**Homo sapiens CDNF – Cerebral dopamine neurotrophic factor**

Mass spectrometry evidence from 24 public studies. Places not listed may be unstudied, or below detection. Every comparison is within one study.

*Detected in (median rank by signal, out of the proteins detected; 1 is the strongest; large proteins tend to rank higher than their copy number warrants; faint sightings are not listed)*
* vertebra bone marrow: no. 400 of 5400 (1 study)
* skull bone marrow: no. 500 of 4300 (1 study)
* vertebra: no. 620 of 5700 (1 study)
* skull: no. 600 of 5100 (1 study)
* pelvis bone marrow: no. 680 of 5500 (1 study)
* pelvis: no. 740 of 5400 (1 study)
* skeletal muscle: no. 1500 of 3000 (5 studies, 1100 to 1900)
* soleus muscle: no. 2100 of 4700 (2 studies, 1700 to 2500)
* muscle-tendon tissue: no. 1900 of 3000 (1 study)
* occipital artery: no. 2300 of 4200 (1 study)
* primary hepatocytes: no. 2700 of 5400 (2 studies, 2600 to 2900)
* liver: no. 3000 of 6300 (4 studies, 2100 to 4300)
* hepatocytes: no. 3000 of 5100 (1 study)
* cultured cancer cells: no. 4700 of 8300 (1 study)

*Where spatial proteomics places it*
* nucleus (UniProt gives secreted): NCI-H1568 cells, NCI-H1975 cells, NCI-H2009 cells, NCI-H727 cells

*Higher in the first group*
* compound T (48 h) vs DMSO — human LNCaP cells — 2.1× (n=3)
* E14 (1 µM, 18 h) vs DMSO — human MM.1S multiple myeloma cells — 1.6× (n=4)

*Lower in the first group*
* chronic heat stress 39 °C for 4 days vs 37 °C, wild type — human HEK293T cells — 2.1× (n=3)
* large cell neuroendocrine carcinoma vs adenocarcinoma — early-stage non-small cell lung cancer tumours — 1.4× (n=10)
* 10 µM TBBPA vs DMSO (8 days) — in vitro differentiated human SGBS adipocytes — 2.4× (n=4)

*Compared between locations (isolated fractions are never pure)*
* liver sinusoidal endothelial cells vs hepatocytes — Homo sapiens — quantified only in Hepatocytes (n=3)